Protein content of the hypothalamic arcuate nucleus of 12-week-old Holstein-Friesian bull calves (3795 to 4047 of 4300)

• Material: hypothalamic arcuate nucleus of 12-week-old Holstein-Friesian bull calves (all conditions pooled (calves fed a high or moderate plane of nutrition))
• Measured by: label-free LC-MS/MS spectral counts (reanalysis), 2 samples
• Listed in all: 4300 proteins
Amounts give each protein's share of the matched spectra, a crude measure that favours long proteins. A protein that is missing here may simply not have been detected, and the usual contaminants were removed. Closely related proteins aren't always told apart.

Rank	Gene	Description	Abundance (ppm)
3795	HAX1	HCLS1-associated protein X-1	47
3796	CLPTM1	Putative lipid scramblase CLPTM1	47
3797	ELMO2	Engulfment and cell motility protein 2	47
3798	ATP13A2	Polyamine-transporting ATPase 13A2	47
3799	BBS7	Bardet-Biedl syndrome 7 protein homolog	47
3800	CTSS	Cathepsin S	47
3801	RINT1	RAD50-interacting protein 1	47
3802	MRPL9	Large ribosomal subunit protein bL9m	47
3803	CYP51A1	Lanosterol 14-alpha demethylase	47
3804	VPS25	Vacuolar protein-sorting-associated protein 25	47
3805	ARL10	ADP ribosylation factor like GTPase 10	47
3806	PLPPR3	Phospholipid phosphatase-related protein type 3	47
3807	NTRK3	Tyrosine-protein kinase receptor	47
3808	UBXN4	UBX domain-containing protein 4	47
3809	FIS1	Mitochondrial fission 1 protein	47
3810	EMC4	ER membrane protein complex subunit 4	47
3811	MRPL43	Large ribosomal subunit protein mL43	47
3812	MRPL17	Large ribosomal subunit protein bL17m	47
3813	NSDHL	Sterol-4-alpha-carboxylate 3-dehydrogenase, decarboxylating	47
3814	SLC6A9	Sodium- and chloride-dependent glycine transporter 1	47
3815	PTGDS	Prostaglandin-H2 D-isomerase	47
3816	RPS26	Small ribosomal subunit protein eS26	47
3817	ABCB7	Iron-sulfur clusters transporter ABCB7, mitochondrial	47
3818	NUDT15	Nucleotide triphosphate diphosphatase NUDT15	47
3819	TRAPPC10	Trafficking protein particle complex subunit 10	47
3820	DGKZ	Diacylglycerol kinase	47
3821	NUP58	Nucleoporin 58	47
3822	CMBL	Carboxymethylenebutenolidase homolog	47
3823	CPLX2	Complexin-2	47
3824	MINDY3	Ubiquitin carboxyl-terminal hydrolase MINDY-3	47
3825	PMM1	Phosphomannomutase	47
3826	CCDC136	Coiled-coil domain containing 136	47
3827	CHN1	N-chimaerin	47
3828	MSH3	MutS homolog 3	47
3829	A0A3Q1MPN7	U6 snRNA-associated Sm-like protein LSm6	47
3830	EGLN1	hypoxia-inducible factor-proline dioxygenase	47
3831	ACOT11	Acyl-coenzyme A thioesterase 11	47
3832	VPS41	Vacuolar protein sorting-associated protein 41 homolog	47
3833	DPY19L1	Dpy-19 like C-mannosyltransferase 1	47
3834	DPP8	dipeptidyl-peptidase IV	47
3835	HTRA2	Serine protease HTRA2, mitochondrial	47
3836	CPNE5	Copine-5	47
3837	ALDH3B1	Aldehyde dehydrogenase family 3 member B1	47
3838	FMNL1	Formin like 1	47
3839	NPC2	NPC intracellular cholesterol transporter 2	47
3840	AASDHPPT	L-aminoadipate-semialdehyde dehydrogenase-phosphopantetheinyl transferase	47
3841	PIK3C3	Phosphatidylinositol 3-kinase catalytic subunit type 3	47
3842	MBOAT2	Membrane bound O-acyltransferase domain containing 2	47
3843	A0ABI0NLL9	L1 transposable element RRM domain-containing protein	47
3844	PDZD8	PDZ domain-containing protein 8	47
3845	VWA5B1	von Willebrand factor A domain containing 5B1	47
3846	RASAL2	RAS protein activator like 2	47
3847	AKAP7	A-kinase anchoring protein 7	47
3848	HDAC5	Histone deacetylase	47
3849	IFT122	Intraflagellar transport protein 122 homolog	47
3850	WASF3	Wiskott-Aldrich syndrome protein family member	47
3851	ATXN2	Ataxin 2	47
3852	TRAPPC2L	Trafficking protein particle complex subunit 2-like protein	47
3853	MPP7	MAGUK p55 subfamily member 7	47
3854	STBD1	Starch-binding domain-containing protein 1	47
3855	HEATR5B	HEAT repeat-containing protein 5B	47
3856	QSOX2	Sulfhydryl oxidase	47
3857	DUSP19	Dual specificity protein phosphatase 19	47
3858	LGI3	Leucine rich repeat LGI family member 3	47
3859	MOBKL3	MOB-like protein phocein	47
3860	ARMC1	Armadillo repeat-containing protein 1	47
3861	NMI	N-myc-interactor	47
3862	ATG16L1	Autophagy related 16 like 1	47
3863	PGGT1B	Geranylgeranyl transferase type-1 subunit beta	47
3864	CRTAP	Cartilage-associated protein	47
3865	SYMPK	Symplekin	47
3866	HEBP2	Heme-binding protein 2	47
3867	GUCY1A1	Guanylate cyclase soluble subunit alpha-1	47
3868	G5E5V1	Ig-like domain-containing protein	47
3869	GNE	Bifunctional UDP-N-acetylglucosamine 2-epimerase/N-acetylmannosamine kinase	47
3870	SPAST	Spastin	47
3871	SLC20A2	Sodium-dependent phosphate transporter 2	47
3872	PRKAB2	Protein kinase AMP-activated non-catalytic subunit beta 2	47
3873	CARMIL2	Capping protein regulator and myosin 1 linker 2	47
3874	SUN1	Sad1 and UNC84 domain containing 1	47
3875	MTREX	RNA helicase	47
3876	NUDT5	Nudix hydrolase 5	47
3877	GABRB3	Gamma-aminobutyric acid type A receptor subunit beta3	47
3878	JSP.1	JSP.1 protein	47
3879	NAA25	N-alpha-acetyltransferase 25, NatB auxiliary subunit	47
3880	SPECC1	Sperm antigen with calponin homology and coiled-coil domains 1	47
3881	DENND4C	DENN domain containing 4C	47
3882	PHLDB1	Pleckstrin homology-like domain family B member 1	47
3883	SSR1	Translocon-associated protein subunit alpha	47
3884	BoLA-DQA2	MHC class II DQA2	47
3885	DOCK11	Dedicator of cytokinesis 11	47
3886	NLN	Neurolysin, mitochondrial	47
3887	GABBR1	Gamma-aminobutyric acid type B receptor subunit 1	47
3888	SORT1	Sortilin	36
3889	RAB25	Ras-related protein Rab-25	36
3890	EMILIN3	Elastin microfibril interfacer 3	36
3891	PQBP1	Polyglutamine-binding protein 1	36
3892	CLN5	Bis(monoacylglycero)phosphate synthase CLN5	36
3893	S100A12	Protein S100-A12	36
3894	P2RY1	P2Y purinoceptor 1	36
3895	SRBD1	S1 RNA-binding domain-containing protein 1	36
3896	G3N0S9	Sushi domain-containing protein	36
3897	THOC2	THO complex subunit 2	36
3898	NFYC	Nuclear transcription factor Y subunit gamma	36
3899	FAM50A	Family with sequence similarity 50 member A	36
3900	ABCB1	ATP binding cassette subfamily B member 1	36
3901	SHMT1	Serine hydroxymethyltransferase, cytosolic	36
3902	O46779	MHC class I heavy chain	36
3903	TAP2	Antigen peptide transporter 2	36
3904	SRSF6	Serine/arginine-rich splicing factor 6	36
3905	SMUG1	Single-strand selective monofunctional uracil DNA glycosylase	36
3906	CYRIA	CYFIP-related Rac1 interactor A	36
3907	BORCS8	BLOC-1 related complex subunit 8	36
3908	LUZP2	Leucine zipper protein 2	36
3909	TOMM5	Mitochondrial import receptor subunit TOM5 homolog	36
3910	FAM184A	Family with sequence similarity 184 member A	36
3911	CD248	Endosialin	36
3912	DIDO1	Death-inducer obliterator 1	36
3913	EYA3	Eyes absent homolog	36
3914	SAAL1	Serum amyloid A like 1	36
3915	NUP107	Nuclear pore complex protein	36
3916	PELP1	Proline, glutamate and leucine rich protein 1	36
3917	ENGASE	Cytosolic endo-beta-N-acetylglucosaminidase	36
3918	PUM1	Pumilio homolog 1	36
3919	CNOT11	CCR4-NOT transcription complex subunit 11	36
3920	ZNF428	Zinc finger protein 428	36
3921	SLC24A2	Solute carrier family 24 member 2	36
3922	RNF31	E3 ubiquitin-protein ligase RNF31	36
3923	SGCD	Sarcoglycan delta	36
3924	P3H4	Endoplasmic reticulum protein SC65	36
3925	MPG	DNA-3-methyladenine glycosylase II	36
3926	NFIB	Nuclear factor 1 B-type	36
3927	CASTOR1	Cytosolic arginine sensor for mTORC1 subunit 1	36
3928	PPFIBP1	PPFIA binding protein 1	36
3929	ATP6V1G1	V-type proton ATPase subunit G 1	36
3930	GGA1	Golgi associated, gamma adaptin ear containing, ARF binding protein 1	36
3931	HDDC3	Guanosine-3',5'-bis(diphosphate) 3'-pyrophosphohydrolase MESH1	36
3932	SLC38A1	Solute carrier family 38 member 1	36
3933	TARS2	Probable threonine--tRNA ligase, cytoplasmic	36
3934	HS2ST1	Heparan sulfate 2-O-sulfotransferase 1	36
3935	GM2A	Ganglioside GM2 activator	36
3936	NXT2	NTF2-related export protein 2	36
3937	VWA1	von Willebrand factor A domain-containing protein 1	36
3938	LOC132342121	Intercellular adhesion molecule N-terminal domain-containing protein	36
3939	LPCAT4	Lysophosphatidylcholine acyltransferase 4	36
3940	YY1	YY1 transcription factor	36
3941	SLC9A7	Sodium/hydrogen exchanger	36
3942	WDR45B	WD repeat domain phosphoinositide-interacting protein 3	36
3943	PRUNE2	Protein prune homolog 2	36
3944	STX16	Syntaxin-16	36
3945	ENG	Endoglin	36
3946	SDHAF4	Succinate dehydrogenase assembly factor 4, mitochondrial	36
3947	A0ABI0P1R2	DIAPH1 protein	36
3948	P13753	BOLA class I histocompatibility antigen, alpha chain BL3-7	36
3949	ITIH5	Inter-alpha-trypsin inhibitor heavy chain H5	36
3950	LETMD1	LETM1 domain-containing protein 1	36
3951	LEO1	RNA polymerase-associated protein LEO1	36
3952	HSD17B7	3-keto-steroid reductase/17-beta-hydroxysteroid dehydrogenase 7	36
3953	C16H1orf21	Chromosome 16 C1orf21 homolog	36
3954	NUP43	Nucleoporin 43	36
3955	SNRPE	Small nuclear ribonucleoprotein E	36
3956	BAG1	BAG family molecular chaperone regulator 1	36
3957	RNLS	Renalase, FAD dependent amine oxidase	36
3958	SPATS2L	Spermatosis associated serine rich 2 like	36
3959	SIAE	Sialate O-acetylesterase	36
3960	SLC44A2	Choline transporter-like protein 2	36
3961	SALL2	Spalt like transcription factor 2	36
3962	EVI5L	EVI5L protein	36
3963	OSBPL1A	Oxysterol-binding protein	36
3964	LIPA	Lipase	36
3965	GAN	Gigaxonin	36
3966	CIAO3	Cytosolic iron-sulfur assembly component 3	36
3967	HARS2	Histidine--tRNA ligase, mitochondrial	36
3968	LOC513659	Guanylate binding protein family member 6	36
3969	DIS3	Exosome complex exonuclease RRP44	36
3970	LYNX1	Ly-6/neurotoxin-like protein 1	36
3971	DNAAF10	Dynein axonemal assembly factor 10	36
3972	SCN3B	Sodium channel regulatory subunit beta-3	36
3973	PLAC9	Placenta-specific protein 9	36
3974	METTL17	Ribosome assembly protein METTL17, mitochondrial	36
3975	SIL1	Nucleotide exchange factor SIL1	36
3976	SHFL	Shiftless antiviral inhibitor of ribosomal frameshifting protein homolog	36
3977	NDUFAF2	NADH dehydrogenase [ubiquinone] 1 alpha subcomplex assembly factor 2	36
3978	MPZL1	Myelin protein zero-like protein 1	36
3979	LSM14A	Protein LSM14 homolog A	36
3980	RPL37A	Large ribosomal subunit protein eL43	36
3981	COMMD3	COMM domain-containing protein 3	36
3982	JPT1	Jupiter microtubule associated homolog 1	36
3983	UBL5	Ubiquitin-like protein 5	36
3984	DIRAS3	DIRAS family GTPase 3	36
3985	SNRPD1	Small nuclear ribonucleoprotein Sm D1	36
3986	CHMP1B	Charged multivesicular body protein 1b	36
3987	SUMO1	Small ubiquitin-related modifier 1	36
3988	COMMD5	COMM domain-containing protein 5	36
3989	TLR3	Toll-like receptor 3	36
3990	CFAP20	Cilia- and flagella-associated protein 20	36
3991	TMBIM1	PP1201 protein	36
3992	PAOX	Peroxisomal N(1)-acetyl-spermine/spermidine oxidase	36
3993	DHRS4	Dehydrogenase/reductase SDR family member 4	36
3994	TXN2	Thioredoxin, mitochondrial	36
3995	FCER1G	High affinity immunoglobulin epsilon receptor subunit gamma	36
3996	F11R	Junctional adhesion molecule A	36
3997	C1QC	C1QC protein	36
3998	FHIT	Bis(5'-adenosyl)-triphosphatase	36
3999	NRSN1	Neurensin 1	36
4000	DSC2	Desmocollin-2	36
4001	BTF3	Transcription factor BTF3	36
4002	PLGRKT	Plasminogen receptor with a C-terminal lysine	36
4003	PNPLA8	Calcium-independent phospholipase A2-gamma	36
4004	PPP4R3A	SMEK homolog 1	36
4005	SSBP2	Single stranded DNA binding protein 2	36
4006	FAM185A	Family with sequence similarity 185 member A	36
4007	TPBG	Trophoblast glycoprotein	36
4008	NOL4	Nucleolar protein 4	36
4009	GGT1	Glutathione hydrolase	36
4010	CXHXorf38	Chromosome X CXorf38 homolog	36
4011	TG	Thyroglobulin	36
4012	CREB1	Cyclic AMP-responsive element-binding protein 1	36
4013	SAA1	Serum amyloid A protein	36
4014	MTHFD1L	Monofunctional C1-tetrahydrofolate synthase, mitochondrial	36
4015	SLC2A5	Solute carrier family 2, facilitated glucose transporter member 5	36
4016	CSNK1A1	Casein kinase I isoform alpha	36
4017	MRPS31	Small ribosomal subunit protein mS31	36
4018	BCL2L1	Bcl-2-like protein 1	36
4019	STX5	Syntaxin-5	36
4020	ELMOD2	ELMO domain-containing protein 2	36
4021	RNASET2	RNASET2 protein	36
4022	ZMAT2	Zinc finger matrin-type protein 2	36
4023	RBM42	RNA-binding protein 42	36
4024	SUMF1	Formylglycine-generating enzyme	36
4025	OXSM	3-oxoacyl-[acyl-carrier-protein] synthase, mitochondrial	36
4026	MRRF	Ribosome-recycling factor, mitochondrial	36
4027	ACOT2	ACOT2 protein	36
4028	SLC10A4	Sodium/bile acid cotransporter 4	36
4029	RPS7	Small ribosomal subunit protein eS7	36
4030	APLP1	Amyloid beta precursor like protein 1	36
4031	LARS2	leucine--tRNA ligase	36
4032	CBFB	Core-binding factor subunit beta	36
4033	SMYD5	Protein-lysine N-trimethyltransferase SMYD5	36
4034	RAB32	RAB32, member RAS onco family	36
4035	GGCT	Gamma-glutamylcyclotransferase	36
4036	GOSR1	Golgi SNAP receptor complex member 1	36
4037	CARS2	Cysteine--tRNA ligase, mitochondrial	36
4038	UFSP2	Ufm1-specific protease 2	36
4039	NUDT12	NAD-capped RNA hydrolase NUDT12	36
4040	EHHADH	Peroxisomal bifunctional enzyme	36
4041	SELENOM	Selenoprotein M	36
4042	MIX23	Protein MIX23	36
4043	DARS2	Aspartate--tRNA ligase, mitochondrial	36
4044	PCGF2	Polycomb group RING finger protein 2	36
4045	TRIP10	Thyroid hormone receptor interactor 10	36
4046	MTHFS	5-formyltetrahydrofolate cyclo-ligase	36
4047	CHAMP1	Chromosome alignment-maintaining phosphoprotein 1	36